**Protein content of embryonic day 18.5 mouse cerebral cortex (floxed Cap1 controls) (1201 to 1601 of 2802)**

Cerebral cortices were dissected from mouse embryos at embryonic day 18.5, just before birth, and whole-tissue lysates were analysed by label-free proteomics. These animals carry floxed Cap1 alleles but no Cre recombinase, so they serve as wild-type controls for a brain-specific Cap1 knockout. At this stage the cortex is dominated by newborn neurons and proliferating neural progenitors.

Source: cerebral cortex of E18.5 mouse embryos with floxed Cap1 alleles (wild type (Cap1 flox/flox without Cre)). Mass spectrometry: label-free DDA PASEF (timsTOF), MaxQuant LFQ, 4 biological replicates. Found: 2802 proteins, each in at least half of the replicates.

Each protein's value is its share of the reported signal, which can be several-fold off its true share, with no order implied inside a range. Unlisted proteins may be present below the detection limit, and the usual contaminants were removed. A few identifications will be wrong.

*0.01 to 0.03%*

| gene name | protein id | name |
| --- | --- | --- |
| Aak1 | Q3UHJ0 | AP2-associated protein kinase 1 |
| Aarsd1 | Q3THG9 | Alanyl-tRNA editing protein Aarsd1 |
| Abhd6 | Q8R2Y0 | Monoacylglycerol lipase ABHD6 |
| Acaa1a/Acaa1b | Q921H8 | 3-ketoacyl-CoA thiolase A, peroxisomal |
| Acaa2 | Q8BWT1 | 3-ketoacyl-CoA thiolase, mitochondrial |
| Acadm | P45952 | Medium-chain specific acyl-CoA dehydrogenase, mitochondrial |
| Actl6a | Q9Z2N8 | Actin-like protein 6A |
| Acy1 | Q99JW2 | Aminoacylase-1 |
| Ago1 | Q8CJG1 | Protein argonaute-1 |
| Ak2 | Q9WTP6 | Adenylate kinase 2, mitochondrial |
| Akt2 | Q60823 | RAC-beta serine/threonine-protein kinase |
| Aldh1l1 | Q8R0Y6 | Cytosolic 10-formyltetrahydrofolate dehydrogenase |
| Als2 | Q920R0 | Alsin |
| Anapc4 | Q91W96 | Anaphase-promoting complex subunit 4 |
| Anp32a | O35381 | Acidic leucine-rich nuclear phosphoprotein 32 family member A |
| Anxa2 | P07356 | Annexin A2 |
| Ap1b1 | O35643 | AP-1 complex subunit beta-1 |
| Ap3s1 | Q9DCR2 | AP-3 complex subunit sigma-1 |
| Arglu1 | Q3UL36 | Arginine and glutamate-rich protein 1 |
| Arl8b | Q9CQW2 | ADP-ribosylation factor-like protein 8B |
| Armc6 | Q8BNU0 | Armadillo repeat-containing protein 6 |
| Arpc3 | Q9JM76 | Actin-related protein 2/3 complex subunit 3 |
| Aspscr1 | Q8VBT9 | Tether containing UBX domain for GLUT4 |
| Atad1 | Q9D5T0 | Outer mitochondrial transmembrane helix translocase |
| Atxn2 | O70305 | Ataxin-2 |
| Bag6 | Q9Z1R2 | Large proline-rich protein BAG6 |
| Bax | Q07813 | Apoptosis regulator BAX |
| Bcr | Q6PAJ1 | Breakpoint cluster region protein |
| Brcc3 | P46737 | Lys-63-specific deubiquitinase BRCC36 |
| Brd4 | Q9ESU6 | Bromodomain-containing protein 4 |
| Bub3 | Q9WVA3 | Mitotic checkpoint protein BUB3 |
| Bud31 | Q6PGH1 | Protein BUD31 homolog |
| Camsap1 | A2AHC3 | Calmodulin-regulated spectrin-associated protein 1 |
| Cand2 | Q6ZQ73 | Cullin-associated NEDD8-dissociated protein 2 |
| Cask | O70589 | Peripheral plasma membrane protein CASK |
| Cbx1 | P83917 | Chromobox protein homolog 1 |
| Ccar1 | Q8CH18 | Cell division cycle and apoptosis regulator protein 1 |
| Ccdc9 | Q8VC31 | Coiled-coil domain-containing protein 9 |
| Ccny | Q8BGU5 | Cyclin-Y |
| Cdc42bpb | Q7TT50 | Serine/threonine-protein kinase MRCK beta |
| Cdk4 | P30285 | Cyclin-dependent kinase 4 |
| Cdk5 | P49615 | Cyclin-dependent kinase 5 |
| Cebpz | P53569 | CCAAT/enhancer-binding protein zeta |
| Chchd6 | Q91VN4 | MICOS complex subunit Mic25 |
| Chd5 | A2A8L1 | Chromodomain-helicase-DNA-binding protein 5 |
| Chl1 | P70232 | Neural cell adhesion molecule L1-like protein |
| Chmp2a | Q9DB34 | Charged multivesicular body protein 2a |
| Chmp4b | Q9D8B3 | Charged multivesicular body protein 4b |
| Chordc1 | Q9D1P4 | Cysteine and histidine-rich domain-containing protein 1 |
| Cisd1 | Q91WS0 | CDGSH iron-sulfur domain-containing protein 1 |
| Cmtr1 | Q9DBC3 | Cap-specific mRNA (nucleoside-2'-O-)-methyltransferase 1 |
| Cndp2 | Q9D1A2 | Cytosolic non-specific dipeptidase |
| Cnot1 | Q6ZQ08 | CCR4-NOT transcription complex subunit 1 |
| Cope | O89079 | Coatomer subunit epsilon |
| Cops7a | Q9CZ04 | COP9 signalosome complex subunit 7a |
| Crym | O54983 | Ketimine reductase mu-crystallin |
| Csnk1e | Q9JMK2 | Casein kinase I isoform epsilon |
| Ctcf | Q61164 | Transcriptional repressor CTCF |
| Ctnnd2 | O35927 | Catenin delta-2 |
| Ctr9 | Q62018 | RNA polymerase-associated protein CTR9 homolog |
| Ctsd | P18242 | Cathepsin D |
| Cul4a | Q3TCH7 | Cullin-4A |
| Cyp51a1 | Q8K0C4 | Lanosterol 14-alpha demethylase |
| Dctn2 | Q99KJ8 | Dynactin subunit 2 |
| Ddx18 | Q8K363 | ATP-dependent RNA helicase DDX18 |
| Ddx27 | Q921N6 | Probable ATP-dependent RNA helicase DDX27 |
| Dhx29 | Q6PGC1 | ATP-dependent RNA helicase DHX29 |
| Dhx57 | Q6P5D3 | Putative ATP-dependent RNA helicase DHX57 |
| Diaph1 | O08808 | Protein diaphanous homolog 1 |
| Dido1 | Q8C9B9 | Death-inducer obliterator 1 |
| Dis3l2 | Q8CI75 | DIS3-like exonuclease 2 |
| Dlg3 | P70175 | Disks large homolog 3 |
| Dnajb1 | Q9QYJ3 | DnaJ homolog subfamily B member 1 |
| Dnajb11 | Q99KV1 | DnaJ homolog subfamily B member 11 |
| Dnajc6 | Q80TZ3 | Auxilin |
| Dnmt1 | P13864 | DNA (cytosine-5)-methyltransferase 1 |
| Drg1 | P32233 | Developmentally-regulated GTP-binding protein 1 |
| Eci1 | P42125 | Enoyl-CoA delta isomerase 1, mitochondrial |
| Eif2b4 | Q61749 | Translation initiation factor eIF2B subunit delta |
| Eif4g2 | Q62448 | Eukaryotic translation initiation factor 4 gamma 2 |
| Eif6 | O55135 | Eukaryotic translation initiation factor 6 |
| Emc1 | Q8C7X2 | ER membrane protein complex subunit 1 |
| Enc1 | O35709 | Ectoderm-neural cortex protein 1 |
| Enoph1 | Q8BGB7 | Enolase-phosphatase E1 |
| Erlin2 | Q8BFZ9 | Erlin-2 |
| Erp44 | Q9D1Q6 | Endoplasmic reticulum resident protein 44 |
| Evl | P70429 | Ena/VASP-like protein |
| Exoc4 | O35382 | Exocyst complex component 4 |
| FAM120A | Q6A0A9 | Constitutive coactivator of PPAR-gamma-like protein 1 |
| Fam50a/Fam50b | Q9WV03 | Protein FAM50A |
| Fen1 | P39749 | Flap endonuclease 1 |
| Fkbp5 | Q64378 | Peptidyl-prolyl cis-trans isomerase FKBP5 |
| Frmd4a | Q8BIE6 | FERM domain-containing protein 4A |
| Fsd1 | Q7TPM6 | Fibronectin type III and SPRY domain-containing protein 1 |
| Gdap1l1 | Q8VE33 | Ganglioside-induced differentiation-associated protein 1-like 1 |
| Glrx3 | Q9CQM9 | Glutaredoxin-3 |
| Gpd1l | Q3ULJ0 | Glycerol-3-phosphate dehydrogenase 1-like protein |
| Gpd2 | Q64521 | Glycerol-3-phosphate dehydrogenase, mitochondrial |
| Gpkow | Q56A08 | G-patch domain and KOW motifs-containing protein |
| Gprin1 | Q3UNH4 | G protein-regulated inducer of neurite outgrowth 1 |
| Gpx1 | P11352 | Glutathione peroxidase 1 |
| Gsk3b | Q9WV60 | Glycogen synthase kinase-3 beta |
| Gtf2b | P62915 | Transcription initiation factor IIB |
| Gucy1a1 | Q9ERL9 | Guanylate cyclase soluble subunit alpha-1 |
| Hadh | Q61425 | Hydroxyacyl-coenzyme A dehydrogenase, mitochondrial |
| Helz2 | E9QAM5 | 3'-5' exoribonuclease HELZ2 |
| Hexim1 | Q8R409 | Protein HEXIM1 |
| Hid1 | Q8R1F6 | Protein HID1 |
| Hmgcs1 | Q8JZK9 | Hydroxymethylglutaryl-CoA synthase, cytoplasmic |
| Hspa12a | Q8K0U4 | Heat shock 70 kDa protein 12A |
| Iars1 | Q8BU30 | Isoleucine--tRNA ligase, cytoplasmic |
| Igf2bp3 | Q9CPN8 | Insulin-like growth factor 2 mRNA-binding protein 3 |
| Igsf3 | Q6ZQA6 | Immunoglobulin superfamily member 3 |
| Ipo4 | Q8VI75 | Importin-4 |
| Iqcb1 | Q8BP00 | IQ calmodulin-binding motif-containing protein 1 |
| Iqgap1 | Q9JKF1 | Ras GTPase-activating-like protein IQGAP1 |
| Iws1 | Q8C1D8 | Protein IWS1 homolog |
| Kif1a | P33173 | Kinesin-like protein KIF1A |
| Kif21a | Q9QXL2 | Kinesin-like protein KIF21A |
| Kif3a | P28741 | Kinesin-like protein KIF3A |
| Kpna1 | Q60960 | Importin subunit alpha-5 |
| Kpna4 | O35343 | Importin subunit alpha-3 |
| L1cam | P11627 | Neural cell adhesion molecule L1 |
| Lima1 | Q9ERG0 | LIM domain and actin-binding protein 1 |
| Limd2 | Q8BGB5 | LIM domain-containing protein 2 |
| Llgl1 | Q80Y17 | Lethal(2) giant larvae protein homolog 1 |
| Lmf2 | Q8C3X8 | Lipase maturation factor 2 |
| Lrpap1 | P55302 | Alpha-2-macroglobulin receptor-associated protein |
| Lsm14b | Q8CGC4 | Protein LSM14 homolog B |
| Maco1 | Q7TQE6 | Macoilin |
| Maged1 | Q9QYH6 | Melanoma-associated antigen D1 |
| Map1lc3a | Q91VR7 | Microtubule-associated protein 1 light chain 3 alpha |
| Mapk1 | P63085 | Mitogen-activated protein kinase 1 |
| Mark3 | Q03141 | MAP/microtubule affinity-regulating kinase 3 |
| Maz | P56671 | Myc-associated zinc finger protein |
| Mb21d2 | Q8C525 | Nucleotidyltransferase MB21D2 |
| Mff | Q6PCP5 | Mitochondrial fission factor |
| Mgst3 | Q9CPU4 | Glutathione S-transferase 3, mitochondrial |
| Mogs | Q80UM7 | Mannosyl-oligosaccharide glucosidase |
| Mpst | Q99J99 | 3-mercaptopyruvate sulfurtransferase |
| Mrpl15 | Q9CPR5 | Large ribosomal subunit protein uL15m |
| Msh2 | P43247 | DNA mismatch repair protein Msh2 |
| Msh6 | P54276 | DNA mismatch repair protein Msh6 |
| Mtcl2 | E1U8D0 | Microtubule cross-linking factor 2 |
| Mtnd4 | P03911 | NADH-ubiquinone oxidoreductase chain 4 |
| Myl12b | Q3THE2 | Myosin regulatory light chain 12B |
| Naa10/Naa11 | Q9QY36 | N-alpha-acetyltransferase 10 |
| Naa25 | Q8BWZ3 | N-alpha-acetyltransferase 25, NatB auxiliary subunit |
| Nampt | Q99KQ4 | Nicotinamide phosphoribosyltransferase |
| Nans | Q99J77 | N-acetylneuraminate-9-phosphate synthase |
| Nars1 | Q8BP47 | Asparagine--tRNA ligase, cytoplasmic |
| Nav1 | Q8CH77 | Neuron navigator 1 |
| Ncbp1 | Q3UYV9 | Nuclear cap-binding protein subunit 1 |
| Ncbp2 | Q9CQ49 | Nuclear cap-binding protein subunit 2 |
| Ndufa5 | Q9CPP6 | NADH dehydrogenase [ubiquinone] 1 alpha subcomplex subunit 5 |
| Neo1 | P97798 | Neogenin |
| Nfix | P70257 | Nuclear factor 1 X-type |
| Nif3l1 | Q9EQ80 | NIF3-like protein 1 |
| Nipsnap1 | O55125 | Protein NipSnap homolog 1 |
| Nsdhl | Q9R1J0 | Sterol-4-alpha-carboxylate 3-dehydrogenase, decarboxylating |
| Nsun2 | Q1HFZ0 | RNA cytosine C(5)-methyltransferase NSUN2 |
| Nt5c2 | Q3V1L4 | Cytosolic purine 5'-nucleotidase |
| Nub1 | P54729 | NEDD8 ultimate buster 1 |
| Nup160 | Q9Z0W3 | Nuclear pore complex protein Nup160 |
| Nup210 | Q9QY81 | Nuclear pore membrane glycoprotein 210 |
| Nvl | Q9DBY8 | Nuclear valosin-containing protein-like |
| Ogt | Q8CGY8 | UDP-N-acetylglucosamine--peptide N-acetylglucosaminyltransferase 110 kDa subunit |
| Osbp | Q3B7Z2 | Oxysterol-binding protein 1 |
| Osbpl8 | B9EJ86 | Oxysterol-binding protein-related protein 8 |
| Pak1 | O88643 | Serine/threonine-protein kinase PAK 1 |
| Pbrm1 | Q8BSQ9 | Protein polybromo-1 |
| Pcmt1 | P23506 | Protein-L-isoaspartate(D-aspartate) O-methyltransferase |
| Pds5a | Q6A026 | Sister chromatid cohesion protein PDS5 homolog A |
| Pelp1 | Q9DBD5 | Proline-, glutamic acid- and leucine-rich protein 1 |
| Pepd | Q11136 | Xaa-Pro dipeptidase |
| Pgam5 | Q8BX10 | Serine/threonine-protein phosphatase PGAM5, mitochondrial |
| Phactr1 | Q2M3X8 | Phosphatase and actin regulator 1 |
| Phf2 | Q9WTU0 | Lysine-specific demethylase PHF2 |
| Phgdh | Q61753 | D-3-phosphoglycerate dehydrogenase |
| Phip | Q8VDD9 | PH-interacting protein |
| Pkn1 | P70268 | Serine/threonine-protein kinase N1 |
| Plaa | P27612 | Phospholipase A-2-activating protein |
| Plcg1 | Q62077 | 1-phosphatidylinositol 4,5-bisphosphate phosphodiesterase gamma-1 |
| Pogz | Q8BZH4 | Pogo transposable element with ZNF domain |
| Polr2c | P97760 | DNA-directed RNA polymerase II subunit RPB3 |
| Ppp5c | Q60676 | Serine/threonine-protein phosphatase 5 |
| Prdx4 | O08807 | Peroxiredoxin-4 |
| Prkca | P20444 | Protein kinase C alpha type |
| Prkce | P16054 | Protein kinase C epsilon type |
| Prpf3 | Q922U1 | U4/U6 small nuclear ribonucleoprotein Prp3 |
| Prpf31 | Q8CCF0 | U4/U6 small nuclear ribonucleoprotein Prp31 |
| Prpf40b | Q80W14 | Pre-mRNA-processing factor 40 homolog B |
| Prrc2a | Q7TSC1 | Protein PRRC2A |
| Prune1 | Q8BIW1 | Exopolyphosphatase PRUNE1 |
| Psmd4 | O35226 | 26S proteasome non-ATPase regulatory subunit 4 |
| Psmd8 | Q9CX56 | 26S proteasome non-ATPase regulatory subunit 8 |
| Ptk2 | P34152 | Focal adhesion kinase 1 |
| Ptprf | A2A8L5 | Receptor-type tyrosine-protein phosphatase F |
| Purb | O35295 | Transcriptional regulator protein Pur-beta |
| Pycr3 | Q9DCC4 | Pyrroline-5-carboxylate reductase 3 |
| Q922M7 | Q922M7 | Ashwin |
| Rab1a | P62821 | Ras-related protein Rab-1A |
| Rab22a | P35285 | Ras-related protein Rab-22A |
| Rab39b | Q8BHC1 | Ras-related protein Rab-39B |
| Rabgap1 | A2AWA9 | Rab GTPase-activating protein 1 |
| Rae1 | Q8C570 | mRNA export factor |
| Ranbp3 | Q9CT10 | Ran-binding protein 3 |
| Rangap1 | P46061 | Ran GTPase-activating protein 1 |
| Rap1b | Q99JI6 | Ras-related protein Rap-1b |
| Rbbp9 | O88851 | Serine hydrolase RBBP9 |
| Rbfox2/Rbfox1 | Q8BP71 | RNA binding protein fox-1 homolog 2 |
| Rbm15 | Q0VBL3 | RNA-binding protein 15 |
| Rbm22 | Q8BHS3 | Pre-mRNA-splicing factor RBM22 |
| Rheb | Q921J2 | GTP-binding protein Rheb |
| Rnmt | Q9D0L8 | mRNA cap guanine-N(7) methyltransferase |
| Rpl37a | P61514 | Large ribosomal subunit protein eL43 |
| Rplp2 | P99027 | Large ribosomal subunit protein P2 |
| Rrbp1 | Q99PL5 | Ribosome-binding protein 1 |
| Rrs1 | Q9CYH6 | Ribosome biogenesis regulatory protein homolog |
| RtcA | Q9D7H3 | RNA 3'-terminal phosphate cyclase |
| Rtf1 | A2AQ19 | RNA polymerase-associated protein RTF1 homolog |
| RTRAF | Q9CQE8 | RNA transcription, translation and transport factor protein |
| Safb2 | Q80YR5 | Scaffold attachment factor B2 |
| Sap130 | Q8BIH0 | Histone deacetylase complex subunit SAP130 |
| Sart3 | Q9JLI8 | Spliceosome associated factor 3, U4/U6 recycling protein |
| Sbf1 | Q6ZPE2 | Myotubularin-related protein 5 |
| Scaf8 | Q6DID3 | SR-related and CTD-associated factor 8 |
| Scfd1 | Q8BRF7 | Sec1 family domain-containing protein 1 |
| Scrn2 | Q8VCA8 | Secernin-2 |
| Sdhc | Q9CZB0 | Succinate dehydrogenase cytochrome b560 subunit, mitochondrial |
| Sec23b | Q9D662 | Protein transport protein Sec23B |
| Sel1l | Q9Z2G6 | Protein sel-1 homolog 1 |
| Serpina1b/Serpina1e | P22599 | Alpha-1-antitrypsin 1-2 |
| Sgf29 | Q9DA08 | SAGA-associated factor 29 |
| Sgpl1 | Q8R0X7 | Sphingosine-1-phosphate lyase 1 |
| Sh3gl2 | Q62420 | Endophilin-A1 |
| Smarcad1 | Q04692 | SWI/SNF-related matrix-associated actin-dependent regulator of chromatin subfamily A containing DEAD/H box 1 |
| Smarcd3 | Q6P9Z1 | SWI/SNF-related matrix-associated actin-dependent regulator of chromatin subfamily D member 3 |
| Smc2 | Q8CG48 | Structural maintenance of chromosomes protein 2 |
| Smc4 | Q8CG47 | Structural maintenance of chromosomes protein 4 |
| Smchd1 | Q6P5D8 | Structural maintenance of chromosomes flexible hinge domain-containing protein 1 |
| Srcin1 | Q9QWI6 | SRC kinase signaling inhibitor 1 |
| Srp14 | P16254 | Signal recognition particle 14 kDa protein |
| Srpk2 | O54781 | SRSF protein kinase 2 |
| Srprb | P47758 | Signal recognition particle receptor subunit beta |
| Strn | O55106 | Striatin |
| Strn3 | Q9ERG2 | Striatin-3 |
| Stt3a | P46978 | Dolichyl-diphosphooligosaccharide--protein glycosyltransferase subunit STT3A |
| Stt3b | Q3TDQ1 | Dolichyl-diphosphooligosaccharide--protein glycosyltransferase subunit STT3B |
| Suclg1 | Q9WUM5 | Succinate--CoA ligase [ADP/GDP-forming] subunit alpha, mitochondrial |
| Sugt1 | Q9CX34 | Protein SGT1 homolog |
| Sympk | Q80X82 | Symplekin |
| Syn1 | O88935 | Synapsin-1 |
| Tceal3/Tceal5 | Q8R0A5 | Transcription elongation factor A protein-like 3 |
| Tecr | Q9CY27 | Very-long-chain enoyl-CoA reductase |
| Tenm4 | Q3UHK6 | Teneurin-4 |
| Tex10 | Q3URQ0 | Testis-expressed protein 10 |
| Thoc2 | B1AZI6 | THO complex subunit 2 |
| Tiprl | Q8BH58 | TIP41-like protein |
| Tma7 | Q8K003 | Translation machinery-associated protein 7 |
| Tmem35a | Q9D328 | Novel acetylcholine receptor chaperone |
| Tmod2 | Q9JKK7 | Tropomodulin-2 |
| Tmsb10 | Q6ZWY8 | Thymosin beta-10 |
| Tmx4 | Q8C0L0 | Thioredoxin-related transmembrane protein 4 |
| Tomm70 | Q9CZW5 | Mitochondrial import receptor subunit TOM70 |
| Tor1aip1 | Q921T2 | Torsin-1A-interacting protein 1 |
| Twf2 | Q9Z0P5 | Twinfilin-2 |
| Uba2 | Q9Z1F9 | SUMO-activating enzyme subunit 2 |
| Uba5 | Q8VE47 | Ubiquitin-like modifier-activating enzyme 5 |
| Ube2m | P61082 | NEDD8-conjugating enzyme Ubc12 |
| Ube2n | P61089 | Ubiquitin-conjugating enzyme E2 N |
| Ube4b | Q9ES00 | Ubiquitin conjugation factor E4 B |
| Ubxn1 | Q922Y1 | UBX domain-containing protein 1 |
| Ufd1 | P70362 | Ubiquitin recognition factor in ER-associated degradation protein 1 |
| Uggt1 | Q6P5E4 | UDP-glucose:glycoprotein glucosyltransferase 1 |
| Uqcrb | Q9D855 | Cytochrome b-c1 complex subunit 7 |
| Uqcrfs1 | Q9CR68 | Cytochrome b-c1 complex subunit Rieske, mitochondrial |
| Utp14a | Q640M1 | U3 small nucleolar RNA-associated protein 14 homolog A |
| Vapb | Q9QY76 | Vesicle-associated membrane protein-associated protein B |
| Vat1 | Q62465 | Synaptic vesicle membrane protein VAT-1 homolog |
| Vps33a | Q9D2N9 | Vacuolar protein sorting-associated protein 33A |
| Vta1 | Q9CR26 | Vacuolar protein sorting-associated protein VTA1 homolog |
| Wasf1 | Q8R5H6 | Actin-binding protein WASF1 |
| Wdr26 | Q8C6G8 | WD repeat-containing protein 26 |
| Wdr37 | Q8CBE3 | WD repeat-containing protein 37 |
| Wiz | O88286 | Protein Wiz |
| Xpo5 | Q924C1 | Exportin-5 |
| Ykt6 | Q9CQW1 | Synaptobrevin homolog YKT6 |
| Ythdc1 | E9Q5K9 | YTH domain-containing protein 1 |
| Zc2hc1a | Q8BJH1 | Zinc finger C2HC domain-containing protein 1A |
| Zc3h4 | Q6ZPZ3 | Zinc finger CCCH domain-containing protein 4 |
| Znf207 | Q9JMD0 | BUB3-interacting and GLEBS motif-containing protein ZNF207 |
| Znf462 | B1AWL2 | Zinc finger protein 462 |
| Znf638 | Q61464 | Zinc finger protein 638 |

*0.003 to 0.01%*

| gene name | accession | name |
| --- | --- | --- |
| Ak1 | Q9R0Y5 | Adenylate kinase isoenzyme 1 |
| Arf4 | P61750 | ADP-ribosylation factor 4 |
| Arhgap5 | P97393 | Rho GTPase-activating protein 5 |
| Arpc5 | Q9CPW4 | Actin-related protein 2/3 complex subunit 5 |
| Atad3a | Q925I1 | ATPase family AAA domain-containing protein 3A |
| Atp2b2 | Q9R0K7 | Plasma membrane calcium-transporting ATPase 2 |
| Atp9a | O70228 | Probable phospholipid-transporting ATPase IIA |
| Camkv | Q3UHL1 | CaM kinase-like vesicle-associated protein |
| Camsap3 | Q80VC9 | Calmodulin-regulated spectrin-associated protein 3 |
| Carm1 | Q9WVG6 | Histone-arginine methyltransferase CARM1 |
| Cd200 | O54901 | OX-2 membrane glycoprotein |
| Cdc23 | Q8BGZ4 | Cell division cycle protein 23 homolog |
| Cnot9 | Q9JKY0 | CCR4-NOT transcription complex subunit 9 |
| Cntn1 | P12960 | Contactin-1 |
| Cops3 | O88543 | COP9 signalosome complex subunit 3 |
| Cops5 | O35864 | COP9 signalosome complex subunit 5 |
| Cryz | P47199 | Quinone oxidoreductase |
| Ctbp2 | P56546 | C-terminal-binding protein 2 |
| Ctsb | P10605 | Cathepsin B |
| Cul2 | Q9D4H8 | Cullin-2 |
| Czib | Q8BHG2 | CXXC motif containing zinc binding protein |
| Dbnl | Q62418 | Drebrin-like protein |
| Dcaf7 | P61963 | DDB1- and CUL4-associated factor 7 |
| Dhrs4 | Q99LB2 | Dehydrogenase/reductase SDR family member 4 |
| Dhx30 | Q99PU8 | ATP-dependent RNA helicase DHX30 |
| Exoc1 | Q8R3S6 | Exocyst complex component 1 |
| Exosc10 | P56960 | Exosome complex component 10 |
| Fam162a | Q9D6U8 | Protein FAM162A |
| Fdft1 | P53798 | Squalene synthase |
| Flot1 | O08917 | Flotillin-1 |
| Gorab | Q8BRM2 | RAB6-interacting golgin |
| Gpc1 | Q9QZF2 | Glypican-1 |
| Guk1 | Q64520 | Guanylate kinase |
| Hibch | Q8QZS1 | 3-hydroxyisobutyryl-CoA hydrolase, mitochondrial |
| Hspa4l | P48722 | Heat shock 70 kDa protein 4L |
| Idi1 | P58044 | Isopentenyl-diphosphate Delta-isomerase 1 |
| Igf2bp2 | Q5SF07 | Insulin-like growth factor 2 mRNA-binding protein 2 |
| Inpp1 | P49442 | Inositol polyphosphate 1-phosphatase |
| Isg20l2 | Q3U1G5 | Interferon-stimulated 20 kDa exonuclease-like 2 |
| Kctd8 | Q50H33 | BTB/POZ domain-containing protein KCTD8 |
| Khdrbs3 | Q9R226 | KH domain-containing, RNA-binding, signal transduction-associated protein 3 |
| Klc4 | Q9DBS5 | Kinesin light chain 4 |
| Letm1 | Q9Z2I0 | Mitochondrial proton/calcium exchanger protein |
| Luc7l | Q9CYI4 | Putative RNA-binding protein Luc7-like 1 |
| Mesd | Q9ERE7 | LRP chaperone MESD |
| Metap2 | O08663 | Methionine aminopeptidase 2 |
| Mrto4 | Q9D0I8 | mRNA turnover protein 4 homolog |
| Mtor | Q9JLN9 | Serine/threonine-protein kinase mTOR |
| Ndrg3 | Q9QYF9 | Protein NDRG3 |
| Ndufs3 | Q9DCT2 | NADH dehydrogenase [ubiquinone] iron-sulfur protein 3, mitochondrial |
| Ngdn | Q9DB96 | Neuroguidin |
| Nipbl | Q6KCD5 | Nipped-B-like protein |
| Nmt2 | O70311 | Glycylpeptide N-tetradecanoyltransferase 2 |
| Nol10 | Q5RJG1 | Nucleolar protein 10 |
| Pafah1b2 | Q61206 | Platelet-activating factor acetylhydrolase IB subunit alpha2 |
| Papola | Q61183 | Poly(A) polymerase alpha |
| Pcyox1 | Q9CQF9 | Prenylcysteine oxidase 1 |
| Pdcd6ip | Q9WU78 | Programmed cell death 6-interacting protein |
| Pdpk1 | Q9Z2A0 | 3-phosphoinositide-dependent protein kinase 1 |
| Pdxp | P60487 | Chronophin |
| Pfdn2 | O70591 | Prefoldin subunit 2 |
| Plrg1 | Q922V4 | Pleiotropic regulator 1 |
| Plxna1 | P70206 | Plexin-A1 |
| Pou3f3 | P31361 | POU domain, class 3, transcription factor 3 |
| Ppfia2 | Q8BSS9 | Liprin-alpha-2 |
| Ppig | A2AR02 | Peptidyl-prolyl cis-trans isomerase G |
| Ppm1b | P36993 | Protein phosphatase 1B |
| Ppp1r21 | Q3TDD9 | Protein phosphatase 1 regulatory subunit 21 |
| Ppp3ca | P63328 | Protein phosphatase 3 catalytic subunit alpha |
| Prkar2a | P12367 | cAMP-dependent protein kinase type II-alpha regulatory subunit |
| Prpf6 | Q91YR7 | Pre-mRNA-processing factor 6 |
| Psmb6 | Q60692 | Proteasome subunit beta type-6 |
| Psme3 | P61290 | Proteasome activator complex subunit 3 |
| Ranbp2 | Q9ERU9 | E3 SUMO-protein ligase RanBP2 |
| Rbm7 | Q9CQT2 | RNA-binding protein 7 |
| Rbx1 | P62878 | E3 ubiquitin-protein ligase RBX1 |
| Rhob | P62746 | Rho-related GTP-binding protein RhoB |
| Rpl36 | P47964 | Large ribosomal subunit protein eL36 |
| Rsl1d1 | Q8BVY0 | Ribosomal L1 domain-containing protein 1 |
| Sacm1l | Q9EP69 | Phosphatidylinositol-3-phosphatase SAC1 |
| Sarm1 | Q6PDS3 | NAD(+) hydrolase SARM1 |
| Sbds | P70122 | Ribosome maturation protein SBDS |
| Sfswap | Q3USH5 | Splicing factor, suppressor of white-apricot homolog |
| Slirp | Q9D8T7 | SRA stem-loop-interacting RNA-binding protein, mitochondrial |
| Slk | O54988 | STE20-like serine/threonine-protein kinase |
| Snrpd3 | P62320 | Small nuclear ribonucleoprotein Sm D3 |
| Snx2 | Q9CWK8 | Sorting nexin-2 |
| Sorbs1 | Q62417 | Sorbin and SH3 domain-containing protein 1 |
| Srbd1 | Q497V5 | S1 RNA-binding domain-containing protein 1 |
| Srgap1 | Q91Z69 | SLIT-ROBO Rho GTPase-activating protein 1 |
| Srm | Q64674 | Spermidine synthase |
| Srpra | Q9DBG7 | Signal recognition particle receptor subunit alpha |
| Ssr4 | Q62186 | Translocon-associated protein subunit delta |
| Stau2 | Q8CJ67 | Double-stranded RNA-binding protein Staufen homolog 2 |
| Supt6h | Q62383 | Transcription elongation factor SPT6 |
| Syn3 | Q8JZP2 | Synapsin-3 |
| Tbc1d10b | Q8BHL3 | TBC1 domain family member 10B |
| Tbl2 | Q9R099 | Transducin beta-like protein 2 |
| Trnt1 | Q8K1J6 | CCA tRNA nucleotidyltransferase 1, mitochondrial |
| Txlna | Q6PAM1 | Alpha-taxilin |
| Ubap2l | Q80X50 | Ubiquitin-associated protein 2-like |
| Ube2k | P61087 | Ubiquitin-conjugating enzyme E2 K |
| Umps | P13439 | Uridine 5'-monophosphate synthase |
| Vps4b | P46467 | Vacuolar protein sorting-associated protein 4B |
| Xpnpep1 | Q6P1B1 | Xaa-Pro aminopeptidase 1 |
| Ythdf3 | Q8BYK6 | YTH domain-containing family protein 3 |
| Zeb2/Zeb1 | Q9R0G7 | Zinc finger E-box-binding homeobox 2 |